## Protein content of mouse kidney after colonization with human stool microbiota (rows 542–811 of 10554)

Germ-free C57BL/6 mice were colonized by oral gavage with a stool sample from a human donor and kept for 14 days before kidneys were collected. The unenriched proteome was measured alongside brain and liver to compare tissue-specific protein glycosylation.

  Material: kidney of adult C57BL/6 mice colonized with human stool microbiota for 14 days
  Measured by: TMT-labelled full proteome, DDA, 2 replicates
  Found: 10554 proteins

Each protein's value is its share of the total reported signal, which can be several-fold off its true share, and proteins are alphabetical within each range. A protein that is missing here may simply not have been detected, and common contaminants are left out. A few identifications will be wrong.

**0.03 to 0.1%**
Gene,Protein
Ace,Angiotensin-converting enzyme
Adhfe1,"Hydroxyacid-oxoacid transhydrogenase, mitochondrial"
Anp32a,Acidic leucine-rich nuclear phosphoprotein 32 family member A
Cct2,T-complex protein 1 subunit beta
Ddah1,"N(G),N(G)-dimethylarginine dimethylaminohydrolase 1"
Mettl26,Methyltransferase-like 26
Myl6,Myosin light polypeptide 6
Ndufa13,NADH dehydrogenase [ubiquinone] 1 alpha subcomplex subunit 13
Ndufa2,NADH dehydrogenase [ubiquinone] 1 alpha subcomplex subunit 2
Ndufa5,NADH dehydrogenase [ubiquinone] 1 alpha subcomplex subunit 5
Nit2,Omega-amidase NIT2
Samd9l,Sterile alpha motif domain-containing protein 9-like
Slc22a6,Solute carrier family 22 member 6

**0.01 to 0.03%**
Gene,Description
Aacs,Acetoacetyl-CoA synthetase
Abcc2,ATP-binding cassette sub-family C member 2
Acad8,"Isobutyryl-CoA dehydrogenase, mitochondrial"
Acadsb,"Short/branched chain specific acyl-CoA dehydrogenase, mitochondrial"
Acot9,"Acyl-coenzyme A thioesterase 9, mitochondrial"
Acss1,"Acetyl-coenzyme A synthetase 2-like, mitochondrial"
Actn1,Alpha-actinin-1
Actr3,Actin-related protein 3
Adk,Adenosine kinase
Afdn,Afadin
Agxt2,"Alanine--glyoxylate aminotransferase 2, mitochondrial"
Ahcyl1,S-adenosylhomocysteine hydrolase-like protein 1
Akap9,A-kinase anchor protein 9
Ank1,Ankyrin-1
Anxa7,Annexin A7
Ap1g1,AP-1 complex subunit gamma-1
Ap3d1,AP-3 complex subunit delta-1
Apoe,Apolipoprotein E
Apool,MICOS complex subunit Mic27
Arfgef2,Brefeldin A-inhibited guanine nucleotide-exchange protein 2
Arhgap1,Rho GTPase-activating protein 1
Arhgdia,Rho GDP-dissociation inhibitor 1
Arpc2,Actin-related protein 2/3 complex subunit 2
Atp5f1d,"ATP synthase F(1) complex subunit delta, mitochondrial"
Atp6v0a4,V-type proton ATPase 116 kDa subunit a 4
Atp6v1d,V-type proton ATPase subunit D
Auh,"Methylglutaconyl-CoA hydratase, mitochondrial"
Bcat2,"Branched-chain-amino-acid aminotransferase, mitochondrial"
Blvrb,Flavin reductase (NADPH)
Bsn,Protein bassoon
Bzw1,eIF5-mimic protein 2
Cap1,Adenylyl cyclase-associated protein 1
Cast,Calpastatin
Cavin1,Caveolae-associated protein 1
Cbr1,Carbonyl reductase [NADPH] 1
Cd2ap,CD2-associated protein
Cda,Cytidine deaminase
Ckap5,Cytoskeleton-associated protein 5
Clic4,Chloride intracellular channel protein 4
Clip1,CAP-Gly domain-containing linker protein 1
Clpx,"ATP-dependent clpX-like chaperone, mitochondrial"
Clta,Clathrin light chain A
Cmbl,Carboxymethylenebutenolidase homolog
Cmpk1,UMP-CMP kinase
Coasy,Bifunctional coenzyme A synthase
Col1a1,Collagen alpha-1(I) chain
Col6a1,Collagen alpha-1(VI) chain
Col6a2,Collagen alpha-2(VI) chain
Copb1,Coatomer subunit beta
Copb2,Coatomer subunit beta'
Copg1,Coatomer subunit gamma-1
Cotl1,Coactosin-like protein
Crat,Carnitine O-acetyltransferase
Cryab,Alpha-crystallin B chain
Ctnnb1,Catenin beta-1
Ctnnd1,Catenin delta-1
Ctsh,Pro-cathepsin H
Cyb5a,Cytochrome b5
Cyfip2,Cytoplasmic FMR1-interacting protein 2
Cyp2e1,Cytochrome P450 2E1
Dao,D-amino-acid oxidase
Dars1,"Aspartate--tRNA ligase, cytoplasmic"
Dctn1,Dynactin subunit 1
Dctn2,Dynactin subunit 2
Ddb1,DNA damage-binding protein 1
Ddost,Dolichyl-diphosphooligosaccharide--protein glycosyltransferase 48 kDa subunit
Ddx1,ATP-dependent RNA helicase DDX1
Ddx3x,ATP-dependent RNA helicase DDX3X
Dhtkd1,2-oxoadipate dehydrogenase complex component E1
Dhx9,ATP-dependent RNA helicase A
Dnaja1,DnaJ homolog subfamily A member 1
Dnm1l,Dynamin-1-like protein
Dync1i2,Cytoplasmic dynein 1 intermediate chain 2
Ecpas,Proteasome adapter and scaffold protein ECM29
Eif2s3x,"Eukaryotic translation initiation factor 2 subunit 3, X-linked"
Eif3c,Eukaryotic translation initiation factor 3 subunit C
Epb41,Protein 4.1
Epb41l1,Band 4.1-like protein 1
Epb41l2,Band 4.1-like protein 2
Erlin2,Erlin-2
Ethe1,"Persulfide dioxygenase ETHE1, mitochondrial"
Fahd2a,"Oxaloacetate tautomerase Fahd2a, mitochondrial"
Fech,"Ferrochelatase, mitochondrial"
Fgb,Fibrinogen beta chain
Fgg,Fibrinogen gamma chain
Fkbp3,Peptidyl-prolyl cis-trans isomerase FKBP3
Fkbp4,Peptidyl-prolyl cis-trans isomerase FKBP4
Fmo5,Flavin-containing monooxygenase 5
Fn1,Fibronectin
Fxyd2,Sodium/potassium-transporting ATPase subunit gamma
Gclm,Glutamate--cysteine ligase regulatory subunit
Gfm1,"Elongation factor G, mitochondrial"
Gldc,"Glycine dehydrogenase (decarboxylating), mitochondrial"
Glg1,Golgi apparatus protein 1
Gls,"Glutaminase kidney isoform, mitochondrial"
Gng12,Guanine nucleotide-binding protein G(I)/G(S)/G(O) subunit gamma-12
Golga4,Golgin subfamily A member 4
Gphn,Gephyrin
Gpx4,Phospholipid hydroperoxide glutathione peroxidase GPX4
Grpel1,"GrpE protein homolog 1, mitochondrial"
Gsr,"Glutathione reductase, mitochondrial"
Gstm2,Glutathione S-transferase Mu 2
Gstt1,Glutathione S-transferase theta-1
Gstz1,Maleylacetoacetate isomerase
H1-5,Histone H1.5
Hagh,"Hydroxyacylglutathione hydrolase, mitochondrial"
Hgd,"Homogentisate 1,2-dioxygenase"
Hint1,Adenosine 5'-monophosphoramidase HINT1
Hint2,Adenosine 5'-monophosphoramidase HINT2
Hmgb2,High mobility group protein B2
Hmgn2,Non-histone chromosomal protein HMG-17
Hmgn5,High mobility group nucleosome-binding domain-containing protein 5
Hnrnpc,Heterogeneous nuclear ribonucleoproteins C1/C2
Hnrnpul2,Heterogeneous nuclear ribonucleoprotein U-like protein 2
Hp1bp3,Heterochromatin protein 1-binding protein 3
Hspa4l,Heat shock 70 kDa protein 4L
Hsph1,Heat shock protein 105 kDa
Huwe1,E3 ubiquitin-protein ligase HUWE1
Iars1,"Isoleucine--tRNA ligase, cytoplasmic"
Iars2,"Isoleucine--tRNA ligase, mitochondrial"
Iqgap2,Ras GTPase-activating-like protein IQGAP2
Itga1,Integrin alpha-1
Kgd4,Alpha-ketoglutarate dehydrogenase component 4
Khsrp,Far upstream element-binding protein 2
Kpnb1,Importin subunit beta-1
Ktn1,Kinectin
Lactb,"Serine beta-lactamase-like protein LACTB, mitochondrial"
Lad1,Ladinin-1
Lgals1,Galectin-1
Lima1,LIM domain and actin-binding protein 1
Lman1,Protein ERGIC-53
Lmo7,LIM domain only 7
Lta4h,Leukotriene A-4 hydrolase
Lypla1,Acyl-protein thioesterase 1
Matr3,Matrin-3
Mettl7a1,Methyltransferase-like 7A1
Mia3,Transport and Golgi organization protein 1 homolog
Mpc1,Mitochondrial pyruvate carrier 1
Mtch2,Mitochondrial carrier homolog 2
Myl9,Myosin regulatory light polypeptide 9
Myo5a,Unconventional myosin-Va
Myo5b,Unconventional myosin-Vb
Naa15,"N-alpha-acetyltransferase 15, NatA auxiliary subunit"
Naxd,ATP-dependent (S)-NAD(P)H-hydrate dehydratase
Nckap1,Nck-associated protein 1
Ndufa6,NADH dehydrogenase [ubiquinone] 1 alpha subcomplex subunit 6
Ndufa7,NADH dehydrogenase [ubiquinone] 1 alpha subcomplex subunit 7
Ndufa8,NADH dehydrogenase [ubiquinone] 1 alpha subcomplex subunit 8
Ndufb10,NADH dehydrogenase [ubiquinone] 1 beta subcomplex subunit 10
Ndufb5,"NADH dehydrogenase [ubiquinone] 1 beta subcomplex subunit 5, mitochondrial"
Ndufb6,NADH dehydrogenase [ubiquinone] 1 beta subcomplex subunit 6
Ndufc2,NADH dehydrogenase [ubiquinone] 1 subunit C2
Ndufs5,NADH dehydrogenase [ubiquinone] iron-sulfur protein 5
Ndufs6,"NADH dehydrogenase [ubiquinone] iron-sulfur protein 6, mitochondrial"
Ndufs8,"NADH dehydrogenase [ubiquinone] iron-sulfur protein 8, mitochondrial"
Nipsnap1,Protein NipSnap homolog 1
Nipsnap2,Protein NipSnap homolog 2
Nme1,Nucleoside diphosphate kinase A
Nomo1,BOS complex subunit NOMO1
Nono,Non-POU domain-containing octamer-binding protein
Npepps,Puromycin-sensitive aminopeptidase
Nqo1,NAD(P)H dehydrogenase [quinone] 1
Nucb1,Nucleobindin-1
Numa1,Nuclear mitotic apparatus protein 1
Pa2g4,Proliferation-associated protein 2G4
Pacsin2,Protein kinase C and casein kinase substrate in neurons protein 2
Pals2,Protein PALS2
Pdk3,"[Pyruvate dehydrogenase (acetyl-transferring)] kinase isozyme 3, mitochondrial"
Pepd,Xaa-Pro dipeptidase
Pfkm,"ATP-dependent 6-phosphofructokinase, muscle type"
Phyh,"Phytanoyl-CoA dioxygenase, peroxisomal"
Pi4ka,Phosphatidylinositol 4-kinase alpha
Plg,Plasminogen
Plpbp,Pyridoxal phosphate homeostasis protein
Pnp,Purine nucleoside phosphorylase
Ppif,"Peptidyl-prolyl cis-trans isomerase F, mitochondrial"
Ppp2r1a,Serine/threonine-protein phosphatase 2A 65 kDa regulatory subunit A alpha isoform
Prkcsh,Glucosidase 2 subunit beta
Prodh,"Proline dehydrogenase 1, mitochondrial"
Prrc2c,Protein PRRC2C
Prxl2a,Peroxiredoxin-like 2A
Psma1,Proteasome subunit alpha type-1
Psma4,Proteasome subunit alpha type-4
Psmc1,26S proteasome regulatory subunit 4
Psmc2,26S proteasome regulatory subunit 7
Psmc3,26S proteasome regulatory subunit 6A
Psmc5,26S proteasome regulatory subunit 8
Psmd3,26S proteasome non-ATPase regulatory subunit 3
Psme1,Proteasome activator complex subunit 1
Qars1,Glutamine--tRNA ligase
Qdpr,Dihydropteridine reductase
Rab10,Ras-related protein Rab-10
Rab5c,Ras-related protein Rab-5C
Rac1,Ras-related C3 botulinum toxin substrate 1
Rbmx,"RNA-binding motif protein, X chromosome"
Rhoa,Transforming protein RhoA
Rnf213,E3 ubiquitin-protein ligase RNF213
Rpl11,Large ribosomal subunit protein uL5
Rpl13a,Large ribosomal subunit protein uL13
Rpl15,Large ribosomal subunit protein eL15
Rpl18,Large ribosomal subunit protein eL18
Rpl18a,Large ribosomal subunit protein eL20
Rpl23,Large ribosomal subunit protein uL14
Rpl24,Large ribosomal subunit protein eL24
Rpl26,Large ribosomal subunit protein uL24
Rpl27a,Large ribosomal subunit protein uL15
Rpl29,Large ribosomal subunit protein eL29
Rpl32,Large ribosomal subunit protein eL32
Rpl34,Large ribosomal subunit protein eL34
Rpl35a,Large ribosomal subunit protein eL33
Rps10,Small ribosomal subunit protein eS10
Rps13,Small ribosomal subunit protein uS15
Rps5,Small ribosomal subunit protein uS7
Rps6,Small ribosomal subunit protein eS6
Rps7,Small ribosomal subunit protein eS7
Rpsa,Small ribosomal subunit protein uS2
Rsu1,Ras suppressor protein 1
Rtcb,RNA-splicing ligase RtcB homolog
Sacm1l,Phosphatidylinositol-3-phosphatase SAC1
Scin,Scinderin
Serbp1,SERPINE1 mRNA-binding protein 1
Serpina1a,Alpha-1-antitrypsin 1-1
Serpinc1,Antithrombin-III
Slc12a3,Solute carrier family 12 member 3
Slc22a12,Solute carrier family 22 member 12
Slc22a28,"Predicted gene, EG434674"
Slc25a1,"Tricarboxylate transport protein, mitochondrial"
Slc25a12,"Electrogenic aspartate/glutamate antiporter SLC25A12, mitochondrial"
Slc2a2,"Solute carrier family 2, facilitated glucose transporter member 2"
Slc34a1,Sodium-dependent phosphate transport protein 2A
Slco1a1,Solute carrier organic anion transporter family member 1A1
Smc1a,Structural maintenance of chromosomes protein 1A
Snrnp200,U5 small nuclear ribonucleoprotein 200 kDa helicase
Spag9,C-Jun-amino-terminal kinase-interacting protein 4
Ssb,Lupus La protein homolog
St13,Hsc70-interacting protein
Sugct,Succinyl-CoA:glutarate CoA-transferase
Syne1,Nesprin-1
Synj1,Synaptojanin-1
Tcp1,T-complex protein 1 subunit alpha
Tecr,Very-long-chain enoyl-CoA reductase
Thrap3,Thyroid hormone receptor-associated protein 3
Tjp1,Tight junction protein 1
Tmod3,Tropomodulin-3
Top2b,DNA topoisomerase 2-beta
Tpm4,Tropomyosin alpha-4 chain
Tpmt,Thiopurine S-methyltransferase
Twf1,Twinfilin-1
Txnrd1,"Thioredoxin reductase 1, cytoplasmic"
Ubr4,E3 ubiquitin-protein ligase UBR4
Upf1,Regulator of nonsense transcripts 1
Uqcr10,Cytochrome b-c1 complex subunit 9
Usp5,Ubiquitin carboxyl-terminal hydrolase 5
Usp9x,Ubiquitin carboxyl-terminal hydrolase 9X
Utrn,Utrophin
Vps35,Vacuolar protein sorting-associated protein 35
Wdr7,WD repeat-containing protein 7